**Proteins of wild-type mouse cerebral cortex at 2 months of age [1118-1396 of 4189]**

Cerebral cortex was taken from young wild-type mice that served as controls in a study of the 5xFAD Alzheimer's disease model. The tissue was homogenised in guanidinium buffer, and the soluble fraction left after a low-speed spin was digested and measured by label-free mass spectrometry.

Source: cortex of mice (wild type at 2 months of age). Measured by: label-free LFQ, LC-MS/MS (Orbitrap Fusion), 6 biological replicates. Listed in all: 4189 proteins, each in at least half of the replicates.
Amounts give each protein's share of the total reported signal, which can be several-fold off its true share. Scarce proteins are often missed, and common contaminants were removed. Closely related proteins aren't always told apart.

| rank | symbol | accession | description | amount (ppm) | found in |
| --- | --- | --- | --- | --- | --- |
| 1118 | Ube2l3 | P68037 | Ubiquitin-conjugating enzyme E2 L3 | 93 | 6/6 |
| 1119 | Rpl12 | P35979 | Large ribosomal subunit protein uL11 | 93 | 6/6 |
| 1120 | Fahd2a | Q3TC72 | Oxaloacetate tautomerase Fahd2a, mitochondrial | 93 | 6/6 |
| 1121 | Cstb | Q62426 | Cystatin-B | 93 | 6/6 |
| 1122 | Hspa1a/Hspa1b | Q61696 | Heat shock 70 kDa protein 1A | 93 | 6/6 |
| 1123 | Ass1 | P16460 | Argininosuccinate synthase | 92 | 6/6 |
| 1124 | Camk4 | P08414 | Calcium/calmodulin-dependent protein kinase type IV | 92 | 6/6 |
| 1125 | Cyria | Q8BHZ0 | CYFIP-related Rac1 interactor A | 92 | 6/6 |
| 1126 | Sult4a1 | P63046 | Sulfotransferase 4A1 | 92 | 6/6 |
| 1127 | Pcyox1 | Q9CQF9 | Prenylcysteine oxidase 1 | 92 | 6/6 |
| 1128 | Mapk10 | Q61831 | Mitogen-activated protein kinase 10 | 92 | 6/6 |
| 1129 | Sgta | Q8BJU0 | Small glutamine-rich tetratricopeptide repeat-containing protein alpha | 92 | 6/6 |
| 1130 | Rps23 | P62267 | Small ribosomal subunit protein uS12 | 92 | 6/6 |
| 1131 | Epm2aip1 | Q8VEH5 | EPM2A-interacting protein 1 | 92 | 6/6 |
| 1132 | Nptxr | Q99J85 | Neuronal pentraxin receptor | 91 | 6/6 |
| 1133 | Nceh1 | Q8BLF1 | Neutral cholesterol ester hydrolase 1 | 91 | 6/6 |
| 1134 | Dync1i1 | O88485 | Cytoplasmic dynein 1 intermediate chain 1 | 91 | 6/6 |
| 1135 | Chchd6 | Q91VN4 | MICOS complex subunit Mic25 | 91 | 6/6 |
| 1136 | Gsr | P47791 | Glutathione reductase, mitochondrial | 91 | 6/6 |
| 1137 | Ak5 | Q920P5 | Adenylate kinase isoenzyme 5 | 90 | 6/6 |
| 1138 | Inpp1 | P49442 | Inositol polyphosphate 1-phosphatase | 90 | 6/6 |
| 1139 | RTRAF | Q9CQE8 | RNA transcription, translation and transport factor protein | 90 | 6/6 |
| 1140 | Ddx17 | Q501J6 | Probable ATP-dependent RNA helicase DDX17 | 90 | 6/6 |
| 1141 | Pgls | Q9CQ60 | 6-phosphogluconolactonase | 89 | 6/6 |
| 1142 | Aldh9a1 | Q9JLJ2 | 4-trimethylaminobutyraldehyde dehydrogenase | 89 | 6/6 |
| 1143 | Inpp4a | Q9EPW0 | Inositol polyphosphate-4-phosphatase type I A | 89 | 6/6 |
| 1144 | Kcna2 | P63141 | Potassium voltage-gated channel subfamily A member 2 | 89 | 6/6 |
| 1145 | Slc12a2 | P55012 | Solute carrier family 12 member 2 | 89 | 6/6 |
| 1146 | Rps17 | P63276 | Small ribosomal subunit protein eS17 | 89 | 6/6 |
| 1147 | Gng12 | Q9DAS9 | Guanine nucleotide-binding protein G(I)/G(S)/G(O) subunit gamma-12 | 88 | 6/6 |
| 1148 | Rpn2 | Q9DBG6 | Dolichyl-diphosphooligosaccharide--protein glycosyltransferase subunit 2 | 88 | 6/6 |
| 1149 | Rab3gap1 | Q80UJ7 | Rab3 GTPase-activating protein catalytic subunit | 88 | 6/6 |
| 1150 | Cops6 | O88545 | COP9 signalosome complex subunit 6 | 88 | 6/6 |
| 1151 | Trim3 | Q9R1R2 | Tripartite motif-containing protein 3 | 88 | 6/6 |
| 1152 | Glrx | Q9QUH0 | Glutaredoxin-1 | 88 | 6/6 |
| 1153 | Snx1 | Q9WV80 | Sorting nexin-1 | 88 | 6/6 |
| 1154 | Srsf7 | Q8BL97 | Serine/arginine-rich splicing factor 7 | 87 | 6/6 |
| 1155 | Eif3a | P23116 | Eukaryotic translation initiation factor 3 subunit A | 87 | 6/6 |
| 1156 | Usp7 | Q6A4J8 | Ubiquitin carboxyl-terminal hydrolase 7 | 87 | 6/6 |
| 1157 | Hmox2 | O70252 | Heme oxygenase 2 | 86 | 6/6 |
| 1158 | Phactr1 | Q2M3X8 | Phosphatase and actin regulator 1 | 86 | 6/6 |
| 1159 | Cdh2 | P15116 | Cadherin-2 | 86 | 6/6 |
| 1160 | Pitpnm1 | O35954 | Membrane-associated phosphatidylinositol transfer protein 1 | 86 | 6/6 |
| 1161 | Fkbp2 | P45878 | Peptidyl-prolyl cis-trans isomerase FKBP2 | 86 | 6/6 |
| 1162 | Dync1li2 | Q6PDL0 | Cytoplasmic dynein 1 light intermediate chain 2 | 85 | 6/6 |
| 1163 | Adam23 | Q9R1V7 | Disintegrin and metalloproteinase domain-containing protein 23 | 85 | 6/6 |
| 1164 | Capn2 | O08529 | Calpain-2 catalytic subunit | 85 | 6/6 |
| 1165 | Eif3d | O70194 | Eukaryotic translation initiation factor 3 subunit D | 85 | 6/6 |
| 1166 | Rhot1 | Q8BG51 | Mitochondrial Rho GTPase 1 | 85 | 6/6 |
| 1167 | Dnpep | Q9Z2W0 | Aspartyl aminopeptidase | 85 | 6/6 |
| 1168 | Arf5 | P84084 | ADP-ribosylation factor 5 | 85 | 6/6 |
| 1169 | Hibch | Q8QZS1 | 3-hydroxyisobutyryl-CoA hydrolase, mitochondrial | 85 | 6/6 |
| 1170 | Clu | Q06890 | Clusterin | 85 | 6/6 |
| 1171 | Cab39 | Q06138 | Calcium-binding protein 39 | 85 | 6/6 |
| 1172 | Eif4g1 | Q6NZJ6 | Eukaryotic translation initiation factor 4 gamma 1 | 84 | 6/6 |
| 1173 | Epdr1 | Q99M71 | Mammalian ependymin-related protein 1 | 84 | 6/6 |
| 1174 | Itsn1 | Q9Z0R4 | Intersectin-1 | 84 | 6/6 |
| 1175 | Sec22b | O08547 | Vesicle-trafficking protein SEC22b | 84 | 6/6 |
| 1176 | Stx12 | Q9ER00 | Syntaxin-12 | 83 | 6/6 |
| 1177 | Adgrl3 | Q80TS3 | Adhesion G protein-coupled receptor L3 | 83 | 6/6 |
| 1178 | Smarcc2 | Q6PDG5 | SWI/SNF complex subunit SMARCC2 | 83 | 6/6 |
| 1179 | Txnl1 | Q8CDN6 | Thioredoxin-like protein 1 | 83 | 6/6 |
| 1180 | Ilf2 | Q9CXY6 | Interleukin enhancer-binding factor 2 | 83 | 6/6 |
| 1181 | Clip1 | Q922J3 | CAP-Gly domain-containing linker protein 1 | 83 | 6/6 |
| 1182 | Erp29 | P57759 | Endoplasmic reticulum resident protein 29 | 83 | 6/6 |
| 1183 | Hars1 | Q61035 | Histidine--tRNA ligase, cytoplasmic | 82 | 6/6 |
| 1184 | Cenpv | Q9CXS4 | Centromere protein V | 82 | 6/6 |
| 1185 | Glrx3 | Q9CQM9 | Glutaredoxin-3 | 82 | 6/6 |
| 1186 | Timm9 | Q9WV98 | Mitochondrial import inner membrane translocase subunit Tim9 | 82 | 6/6 |
| 1187 | Ablim2 | Q8BL65 | Actin-binding LIM protein 2 | 82 | 6/6 |
| 1188 | Naxd | Q9CZ42 | ATP-dependent (S)-NAD(P)H-hydrate dehydratase | 82 | 6/6 |
| 1189 | Maob | Q8BW75 | Amine oxidase [flavin-containing] B | 82 | 6/6 |
| 1190 | Eif3b | Q8JZQ9 | Eukaryotic translation initiation factor 3 subunit B | 81 | 6/6 |
| 1191 | Arl8b | Q9CQW2 | ADP-ribosylation factor-like protein 8B | 81 | 6/6 |
| 1192 | Crk | Q64010 | Adapter molecule crk | 81 | 6/6 |
| 1193 | Cacybp | Q9CXW3 | Calcyclin-binding protein | 81 | 6/6 |
| 1194 | Rps28 | P62858 | Small ribosomal subunit protein eS28 | 81 | 6/6 |
| 1195 | Kctd12 | Q6WVG3 | BTB/POZ domain-containing protein KCTD12 | 81 | 6/6 |
| 1196 | Lmnb2 | P21619 | Lamin-B2 | 81 | 6/6 |
| 1197 | Cntn2 | Q61330 | Contactin-2 | 81 | 6/6 |
| 1198 | Ttc7b | E9Q6P5 | Tetratricopeptide repeat protein 7B | 81 | 6/6 |
| 1199 | Psmd12 | Q9D8W5 | 26S proteasome non-ATPase regulatory subunit 12 | 81 | 6/6 |
| 1200 | Pdcd6 | P12815 | Programmed cell death protein 6 | 81 | 6/6 |
| 1201 | Sorbs2 | Q3UTJ2 | Sorbin and SH3 domain-containing protein 2 | 81 | 6/6 |
| 1202 | Wdr37 | Q8CBE3 | WD repeat-containing protein 37 | 81 | 6/6 |
| 1203 | Ppm1a | P49443 | Protein phosphatase 1A | 81 | 6/6 |
| 1204 | Phpt1 | Q9DAK9 | 14 kDa phosphohistidine phosphatase | 81 | 6/6 |
| 1205 | Endod1 | Q8C522 | Endonuclease domain-containing 1 protein | 80 | 6/6 |
| 1206 | Ndufb11 | O09111 | NADH dehydrogenase [ubiquinone] 1 beta subcomplex subunit 11, mitochondrial | 80 | 6/6 |
| 1207 | Etfdh | Q921G7 | Electron transfer flavoprotein-ubiquinone oxidoreductase, mitochondrial | 80 | 6/6 |
| 1208 | Fdps | Q920E5 | Farnesyl pyrophosphate synthase | 80 | 6/6 |
| 1209 | Psmb2 | Q9R1P3 | Proteasome subunit beta type-2 | 80 | 6/6 |
| 1210 | Olfm1 | O88998 | Noelin | 80 | 6/6 |
| 1211 | Hexb | P20060 | Beta-hexosaminidase subunit beta | 79 | 6/6 |
| 1212 | G6pdx | Q00612 | Glucose-6-phosphate 1-dehydrogenase X | 79 | 6/6 |
| 1213 | Cul2 | Q9D4H8 | Cullin-2 | 79 | 6/6 |
| 1214 | Sec23a | Q01405 | Protein transport protein Sec23A | 79 | 6/6 |
| 1215 | Ndufs7 | Q9DC70 | NADH dehydrogenase [ubiquinone] iron-sulfur protein 7, mitochondrial | 79 | 6/6 |
| 1216 | Brk1 | Q91VR8 | Protein BRICK1 | 78 | 6/6 |
| 1217 | Prkca | Q4VA93 | Protein kinase C | 78 | 6/6 |
| 1218 | Afg3l2 | Q8JZQ2 | Mitochondrial inner membrane m-AAA protease component AFG3L2 | 78 | 6/6 |
| 1219 | Hnrnpll | Q921F4 | Heterogeneous nuclear ribonucleoprotein L-like | 78 | 6/6 |
| 1220 | Mtnd5 | P03921 | NADH-ubiquinone oxidoreductase chain 5 | 78 | 6/6 |
| 1221 | Pck2 | Q8BH04 | Phosphoenolpyruvate carboxykinase [GTP], mitochondrial | 78 | 6/6 |
| 1222 | Sec14l2 | Q99J08 | SEC14-like protein 2 | 78 | 6/6 |
| 1223 | Itpka | Q8R071 | Inositol-trisphosphate 3-kinase A | 77 | 6/6 |
| 1224 | Tpm1 | F8WID5 | Tropomyosin 1, alpha | 77 | 6/6 |
| 1225 | Copb1 | Q9JIF7 | Coatomer subunit beta | 77 | 6/6 |
| 1226 | Acad9 | Q8JZN5 | Complex I assembly factor ACAD9, mitochondrial | 77 | 6/6 |
| 1227 | Stam | P70297 | Signal transducing adapter molecule 1 | 77 | 6/6 |
| 1228 | Katnb1 | Q8BG40 | Katanin p80 WD40 repeat-containing subunit B1 | 77 | 6/6 |
| 1229 | Nedd8 | P29595 | Ubiquitin-like protein NEDD8 | 77 | 6/6 |
| 1230 | Mecp2 | Q9Z2D6 | Methyl-CpG-binding protein 2 | 77 | 6/6 |
| 1231 | Gng7 | Q61016 | Guanine nucleotide-binding protein G(I)/G(S)/G(O) subunit gamma-7 | 77 | 6/6 |
| 1232 | Pnp | P23492 | Purine nucleoside phosphorylase | 76 | 6/6 |
| 1233 | Lingo1 | Q9D1T0 | Leucine-rich repeat and immunoglobulin-like domain-containing nogo receptor-interacting protein 1 | 76 | 6/6 |
| 1234 | Gna13 | P27601 | Guanine nucleotide-binding protein subunit alpha-13 | 76 | 6/6 |
| 1235 | Rpl36 | P47964 | Large ribosomal subunit protein eL36 | 76 | 6/6 |
| 1236 | Asap1 | Q9QWY8 | Arf-GAP with SH3 domain, ANK repeat and PH domain-containing protein 1 | 76 | 6/6 |
| 1237 | Mthfd1l | Q3V3R1 | Monofunctional C1-tetrahydrofolate synthase, mitochondrial | 76 | 6/6 |
| 1238 | Gltp | Q9JL62 | Glycolipid transfer protein | 76 | 6/6 |
| 1239 | Hacd3 | Q8K2C9 | Very-long-chain (3R)-3-hydroxyacyl-CoA dehydratase 3 | 76 | 6/6 |
| 1240 | Hgs | Q99LI8 | Hepatocyte growth factor-regulated tyrosine kinase substrate | 76 | 6/6 |
| 1241 | Stxbp5 | Q8K400 | Syntaxin-binding protein 5 | 76 | 6/6 |
| 1242 | Nckipsd | Q9ESJ4 | NCK-interacting protein with SH3 domain | 75 | 6/6 |
| 1243 | Tst | P52196 | Thiosulfate sulfurtransferase | 75 | 6/6 |
| 1244 | Uggt1 | Q6P5E4 | UDP-glucose:glycoprotein glucosyltransferase 1 | 75 | 6/6 |
| 1245 | Fermt2 | Q8CIB5 | Fermitin family homolog 2 | 75 | 6/6 |
| 1246 | Lin7a | Q8JZS0 | Protein lin-7 homolog A | 75 | 6/6 |
| 1247 | Csde1 | Q91W50 | Cold shock domain-containing protein E1 | 75 | 6/6 |
| 1248 | Ptpn23 | Q6PB44 | Tyrosine-protein phosphatase non-receptor type 23 | 75 | 6/6 |
| 1249 | Mpst | Q99J99 | 3-mercaptopyruvate sulfurtransferase | 75 | 6/6 |
| 1250 | Prpsap2 | Q8R574 | Phosphoribosyl pyrophosphate synthase-associated protein 2 | 74 | 6/6 |
| 1251 | Rpl22 | P67984 | Large ribosomal subunit protein eL22 | 74 | 6/6 |
| 1252 | Bag6 | Q9Z1R2 | Large proline-rich protein BAG6 | 74 | 6/6 |
| 1253 | Rps24 | P62849 | Small ribosomal subunit protein eS24 | 74 | 6/6 |
| 1254 | Lars1 | Q8BMJ2 | Leucine--tRNA ligase, cytoplasmic | 74 | 6/6 |
| 1255 | Clip2 | Q9Z0H8 | CAP-Gly domain-containing linker protein 2 | 74 | 6/6 |
| 1256 | Arl3 | Q9WUL7 | ADP-ribosylation factor-like protein 3 | 74 | 6/6 |
| 1257 | Mapre1 | Q61166 | Microtubule-associated protein RP/EB family member 1 | 74 | 6/6 |
| 1258 | Mfn2 | Q80U63 | Mitofusin-2 | 74 | 6/6 |
| 1259 | Aifm1 | Q9Z0X1 | Apoptosis-inducing factor 1, mitochondrial | 74 | 6/6 |
| 1260 | Rapgef2 | Q8CHG7 | Rap guanine nucleotide exchange factor 2 | 74 | 6/6 |
| 1261 | Oga | Q9EQQ9 | Protein O-GlcNAcase | 74 | 6/6 |
| 1262 | Nebl | Q9DC07 | LIM zinc-binding domain-containing Nebulette | 74 | 6/6 |
| 1263 | Serpinb6 | Q60854 | Serpin B6 | 74 | 6/6 |
| 1264 | Gsn | P13020 | Gelsolin | 73 | 6/6 |
| 1265 | Mtco1 | P00397 | Cytochrome c oxidase subunit 1 | 73 | 6/6 |
| 1266 | Txnrd1 | Q9JMH6 | Thioredoxin reductase 1, cytoplasmic | 73 | 6/6 |
| 1267 | Vars1 | Q9Z1Q9 | Valine--tRNA ligase | 73 | 6/6 |
| 1268 | Plpbp | Q9Z2Y8 | Pyridoxal phosphate homeostasis protein | 73 | 6/6 |
| 1269 | Rpl9 | P51410 | Large ribosomal subunit protein uL6 | 73 | 6/6 |
| 1270 | Tmem65 | Q4VAE3 | Transmembrane protein 65 | 73 | 6/6 |
| 1271 | Gsk3a | Q2NL51 | Glycogen synthase kinase-3 alpha | 73 | 6/6 |
| 1272 | Htt | P42859 | Huntingtin | 73 | 6/6 |
| 1273 | Eci1 | P42125 | Enoyl-CoA delta isomerase 1, mitochondrial | 73 | 6/6 |
| 1274 | Aspa | Q8R3P0 | Aspartoacylase | 73 | 6/6 |
| 1275 | Tfg | Q9Z1A1 | TFG protein | 73 | 6/6 |
| 1276 | Tars1 | Q9D0R2 | Threonine--tRNA ligase 1, cytoplasmic | 73 | 6/6 |
| 1277 | Eea1 | Q8BL66 | Early endosome antigen 1 | 73 | 6/6 |
| 1278 | Scp2 | P32020 | Sterol carrier protein 2 | 72 | 6/6 |
| 1279 | Agap3 | Q8VHH5 | Arf-GAP with GTPase, ANK repeat and PH domain-containing protein 3 | 72 | 6/6 |
| 1280 | Myo1d | Q5SYD0 | Unconventional myosin-Id | 72 | 6/6 |
| 1281 | Rab3b | Q9CZT8 | Ras-related protein Rab-3B | 72 | 6/6 |
| 1282 | Ggt7 | Q99JP7 | Glutathione hydrolase 7 | 72 | 6/6 |
| 1283 | Ptbp2 | Q91Z31 | Polypyrimidine tract-binding protein 2 | 72 | 6/6 |
| 1284 | Mtnd4 | P03911 | NADH-ubiquinone oxidoreductase chain 4 | 72 | 6/6 |
| 1285 | Acsf2 | Q8VCW8 | Medium-chain acyl-CoA ligase ACSF2, mitochondrial | 72 | 6/6 |
| 1286 | Csnk2a2 | O54833 | Casein kinase II subunit alpha' | 72 | 6/6 |
| 1287 | Prdx4 | O08807 | Peroxiredoxin-4 | 72 | 6/6 |
| 1288 | Hnrnpab | Q99020 | Heterogeneous nuclear ribonucleoprotein A/B | 72 | 6/6 |
| 1289 | Tpd52l2 | Q8BKP1 | Tumor protein D52-like 2 | 71 | 6/6 |
| 1290 | Fech | P22315 | Ferrochelatase, mitochondrial | 71 | 6/6 |
| 1291 | Syn3 | Q8JZP2 | Synapsin-3 | 71 | 6/6 |
| 1292 | Gas7 | Q60780 | Growth arrest-specific protein 7 | 71 | 6/6 |
| 1293 | C2cd2l | Q80X80 | Phospholipid transfer protein C2CD2L | 71 | 6/6 |
| 1294 | Sri | Q6P069 | Sorcin | 71 | 6/6 |
| 1295 | Rpl13a | P19253 | Large ribosomal subunit protein uL13 | 70 | 6/6 |
| 1296 | Tnpo2 | Q99LG2 | Transportin-2 | 70 | 6/6 |
| 1297 | Picalm | Q7M6Y3 | Phosphatidylinositol-binding clathrin assembly protein | 70 | 6/6 |
| 1298 | Mat2a | Q3THS6 | S-adenosylmethionine synthase isoform type-2 | 70 | 6/6 |
| 1299 | Fkbp3 | Q62446 | Peptidyl-prolyl cis-trans isomerase FKBP3 | 70 | 6/6 |
| 1300 | Hdlbp | Q8VDJ3 | Vigilin | 70 | 6/6 |
| 1301 | Blvra | Q9CY64 | Biliverdin reductase A | 69 | 6/6 |
| 1302 | Snrnp200 | Q6P4T2 | U5 small nuclear ribonucleoprotein 200 kDa helicase | 69 | 6/6 |
| 1303 | Hnrnpa0 | Q9CX86 | Heterogeneous nuclear ribonucleoprotein A0 | 69 | 6/6 |
| 1304 | Cspg5 | Q71M36 | Chondroitin sulfate proteoglycan 5 | 69 | 6/6 |
| 1305 | H1-5 | P43276 | Histone H1.5 | 69 | 6/6 |
| 1306 | Mtor | Q9JLN9 | Serine/threonine-protein kinase mTOR | 69 | 6/6 |
| 1307 | Nptx1 | Q62443 | Neuronal pentraxin-1 | 69 | 6/6 |
| 1308 | Xpnpep1 | Q6P1B1 | Xaa-Pro aminopeptidase 1 | 69 | 6/6 |
| 1309 | Slc30a3 | P97441 | Probable proton-coupled zinc antiporter SLC30A3 | 69 | 6/6 |
| 1310 | Cyp46a1 | Q9WVK8 | Cholesterol 24-hydroxylase | 69 | 6/6 |
| 1311 | Gnl1 | P36916 | Guanine nucleotide-binding protein-like 1 | 69 | 6/6 |
| 1312 | Exoc8 | Q6PGF7 | Exocyst complex component 8 | 69 | 6/6 |
| 1313 | Gripap1 | Q8VD04 | GRIP1-associated protein 1 | 68 | 6/6 |
| 1314 | Gria1 | Q7TNB5 | Glutamate receptor | 68 | 6/6 |
| 1315 | Impact | O55091 | Protein IMPACT | 68 | 6/6 |
| 1316 | Atxn10 | P28658 | Ataxin-10 | 68 | 6/6 |
| 1317 | Mrpl12 | Q9DB15 | Large ribosomal subunit protein bL12m | 68 | 6/6 |
| 1318 | Rab3gap2 | Q8BMG7 | Rab3 GTPase-activating protein non-catalytic subunit | 68 | 6/6 |
| 1319 | Rims1 | Q99NE5 | Regulating synaptic membrane exocytosis protein 1 | 68 | 6/6 |
| 1320 | Copb2 | O55029 | Coatomer subunit beta' | 68 | 6/6 |
| 1321 | Gnal | Q8CGK7 | Guanine nucleotide-binding protein G(olf) subunit alpha | 68 | 6/6 |
| 1322 | Rps5 | P97461 | Small ribosomal subunit protein uS7 | 68 | 6/6 |
| 1323 | Wbp2 | P97765 | WW domain-binding protein 2 | 68 | 6/6 |
| 1324 | Ruvbl1 | P60122 | RuvB-like 1 | 68 | 6/6 |
| 1325 | Ubxn6 | Q99PL6 | UBX domain-containing protein 6 | 67 | 6/6 |
| 1326 | Tanc2 | A2A690 | Protein TANC2 | 67 | 6/6 |
| 1327 | Ube2m | P61082 | NEDD8-conjugating enzyme Ubc12 | 67 | 6/6 |
| 1328 | Fis1 | Q9CQ92 | Mitochondrial fission 1 protein | 67 | 6/6 |
| 1329 | Rcn2 | Q8BP92 | Reticulocalbin-2 | 67 | 6/6 |
| 1330 | Mat2b | Q99LB6 | Methionine adenosyltransferase 2 subunit beta | 67 | 6/6 |
| 1331 | Armc1 | Q9D7A8 | Armadillo repeat-containing protein 1 | 67 | 6/6 |
| 1332 | Pdcd5 | P56812 | Programmed cell death protein 5 | 67 | 6/6 |
| 1333 | Rpl8 | P62918 | Large ribosomal subunit protein uL2 | 66 | 6/6 |
| 1334 | Aldoart1 | Q9CPQ9 | Fructose-bisphosphate aldolase | 66 | 5/6 |
| 1335 | Dctn4 | Q8CBY8 | Dynactin subunit 4 | 66 | 6/6 |
| 1336 | Actr10 | Q9QZB7 | Actin-related protein 10 | 66 | 6/6 |
| 1337 | Akr7a2 | Q8CG76 | Aflatoxin B1 aldehyde reductase member 2 | 66 | 6/6 |
| 1338 | Sec31a | Q3UPL0 | Protein transport protein Sec31A | 66 | 6/6 |
| 1339 | Rpl28 | P41105 | Large ribosomal subunit protein eL28 | 66 | 6/6 |
| 1340 | Dip2b | Q3UH60 | Disco-interacting protein 2 homolog B | 66 | 6/6 |
| 1341 | Tmed10 | Q9D1D4 | Transmembrane emp24 domain-containing protein 10 | 66 | 6/6 |
| 1342 | Nid1 | P10493 | Nidogen-1 | 65 | 6/6 |
| 1343 | Brsk1 | Q5RJI5 | Serine/threonine-protein kinase BRSK1 | 65 | 6/6 |
| 1344 | Uso1 | Q9Z1Z0 | General vesicular transport factor p115 | 65 | 6/6 |
| 1345 | Sub1 | P11031 | Activated RNA polymerase II transcriptional coactivator p15 | 65 | 6/6 |
| 1346 | Rars1 | Q9D0I9 | Arginine--tRNA ligase, cytoplasmic | 65 | 6/6 |
| 1347 | Dlgap3 | Q6PFD5 | Disks large-associated protein 3 | 65 | 6/6 |
| 1348 | Dhx15 | O35286 | ATP-dependent RNA helicase DHX15 | 65 | 6/6 |
| 1349 | Banf1 | O54962 | Barrier-to-autointegration factor | 65 | 6/6 |
| 1350 | Grm2 | Q14BI2 | Metabotropic glutamate receptor 2 | 65 | 6/6 |
| 1351 | Apoo | Q9DCZ4 | MICOS complex subunit Mic26 | 65 | 6/6 |
| 1352 | Serpina1c | Q00896 | Alpha-1-antitrypsin 1-3 | 65 | 6/6 |
| 1353 | Arrb1 | Q8BWG8 | Beta-arrestin-1 | 65 | 6/6 |
| 1354 | Hsd17b12 | O70503 | Very-long-chain 3-oxoacyl-CoA reductase | 65 | 6/6 |
| 1355 | Astn1 | Q61137 | Astrotactin-1 | 64 | 6/6 |
| 1356 | Clic4 | Q9QYB1 | Chloride intracellular channel protein 4 | 64 | 6/6 |
| 1357 | Nf1 | Q04690 | Neurofibromin | 64 | 6/6 |
| 1358 | Stxbp5l | Q5DQR4 | Syntaxin-binding protein 5-like | 64 | 6/6 |
| 1359 | Erlin2 | Q8BFZ9 | Erlin-2 | 64 | 6/6 |
| 1360 | Rab4b | Q91ZR1 | Ras-related protein Rab-4B | 64 | 6/6 |
| 1361 | Stmn2 | P55821 | Stathmin-2 | 64 | 6/6 |
| 1362 | Psmd5 | Q8BJY1 | 26S proteasome non-ATPase regulatory subunit 5 | 64 | 6/6 |
| 1363 | Prkcsh | O08795 | Glucosidase 2 subunit beta | 64 | 6/6 |
| 1364 | Snx12 | O70493 | Sorting nexin-12 | 64 | 6/6 |
| 1365 | Numbl | O08919 | Numb-like protein | 64 | 6/6 |
| 1366 | Src | P05480 | Proto-oncogene tyrosine-protein kinase Src | 63 | 6/6 |
| 1367 | Gng2 | P63213 | Guanine nucleotide-binding protein G(I)/G(S)/G(O) subunit gamma-2 | 63 | 6/6 |
| 1368 | Pitpnm2 | Q6ZPQ6 | Membrane-associated phosphatidylinositol transfer protein 2 | 63 | 6/6 |
| 1369 | Rps20 | P60867 | Small ribosomal subunit protein uS10 | 63 | 6/6 |
| 1370 | Dync1i2 | O88487 | Cytoplasmic dynein 1 intermediate chain 2 | 63 | 6/6 |
| 1371 | Cbx3 | P23198 | Chromobox protein homolog 3 | 63 | 6/6 |
| 1372 | Camk1d | Q8BW96 | Calcium/calmodulin-dependent protein kinase type 1D | 63 | 6/6 |
| 1373 | Timm13 | P62075 | Mitochondrial import inner membrane translocase subunit Tim13 | 62 | 6/6 |
| 1374 | Tpd52 | Q62393 | Tumor protein D52 | 62 | 6/6 |
| 1375 | Snrpd3 | P62320 | Small nuclear ribonucleoprotein Sm D3 | 62 | 6/6 |
| 1376 | Acsl1 | P41216 | Long-chain-fatty-acid--CoA ligase 1 | 62 | 6/6 |
| 1377 | Sdhc | Q9CZB0 | Succinate dehydrogenase cytochrome b560 subunit, mitochondrial | 62 | 6/6 |
| 1378 | Setd7 | Q8VHL1 | Histone-lysine N-methyltransferase SETD7 | 62 | 6/6 |
| 1379 | Ppib | P24369 | Peptidyl-prolyl cis-trans isomerase B | 62 | 6/6 |
| 1380 | Rpl26 | P61255 | Large ribosomal subunit protein uL24 | 62 | 6/6 |
| 1381 | Aqp4 | P55088 | Aquaporin-4 | 62 | 6/6 |
| 1382 | Kcnma1 | Q08460 | Calcium-activated potassium channel subunit alpha-1 | 62 | 6/6 |
| 1383 | Ssb | P32067 | Lupus La protein homolog | 62 | 6/6 |
| 1384 | Gcn1 | E9PVA8 | Stalled ribosome sensor GCN1 | 62 | 6/6 |
| 1385 | Adsl | P54822 | Adenylosuccinate lyase | 62 | 6/6 |
| 1386 | Rpl32 | P62911 | Large ribosomal subunit protein eL32 | 62 | 6/6 |
| 1387 | Sh3gl1 | Q62419 | Endophilin-A2 | 62 | 6/6 |
| 1388 | Grk2 | Q99MK8 | Beta-adrenergic receptor kinase 1 | 61 | 6/6 |
| 1389 | Uba5 | Q8VE47 | Ubiquitin-like modifier-activating enzyme 5 | 61 | 6/6 |
| 1390 | Ube3a | O08759 | Ubiquitin-protein ligase E3A | 61 | 6/6 |
| 1391 | Hepacam | Q640R3 | Hepatic and glial cell adhesion molecule | 61 | 6/6 |
| 1392 | Trap1 | Q9CQN1 | Heat shock protein 75 kDa, mitochondrial | 61 | 6/6 |
| 1393 | Iqsec2 | Q5DU25 | IQ motif and SEC7 domain-containing protein 2 | 61 | 6/6 |
| 1394 | Eif3l | Q8QZY1 | Eukaryotic translation initiation factor 3 subunit L | 61 | 6/6 |
| 1395 | Eif2s1 | Q6ZWX6 | Eukaryotic translation initiation factor 2 subunit 1 | 61 | 6/6 |
| 1396 | Hsd17b4 | P51660 | Peroxisomal multifunctional enzyme type 2 | 61 | 6/6 |